**Zymomonas mobilis ZMO1181 N-formylglutamate amidohydrolase**

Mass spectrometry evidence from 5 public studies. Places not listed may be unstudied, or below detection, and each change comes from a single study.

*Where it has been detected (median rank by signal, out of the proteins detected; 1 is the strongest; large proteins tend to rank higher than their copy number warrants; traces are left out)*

cultured cells [no. 770 of 1600 (4 studies, 480 to 950)]

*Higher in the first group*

cellobiose-adapted growth vs glucose growth [cell pellets of Zymomonas mobilis ZM4 expressing Caulobacter crescentus glycosyl hydrolase GH3]: 1.5× (n=3)
sucrose-adapted growth vs glucose growth [cell pellets of Zymomonas mobilis ZM4 expressing Caulobacter crescentus glycosyl hydrolase GH3]: 1.5× (n=3)
25% hydrolysate vs minimal medium [Zymomonas mobilis ZM4 cultures grown anaerobically]: 2.1× (n=3)
50% hydrolysate vs minimal medium [Zymomonas mobilis ZM4 cultures grown anaerobically]: 1.7× (n=3)
100% hydrolysate vs minimal medium [Zymomonas mobilis ZM4 cultures grown anaerobically]: 1.8× (n=3)

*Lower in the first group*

oxygen exposure for 120 min vs anaerobic time zero [Zymomonas mobilis ZM4 cultures in minimal glucose medium]: 1.6× (n=3)
aerobic vs anaerobic growth, rich medium, stationary phase [Zymomonas mobilis ZM4 cells grown in rich medium with glucose]: 1.7× (n=3)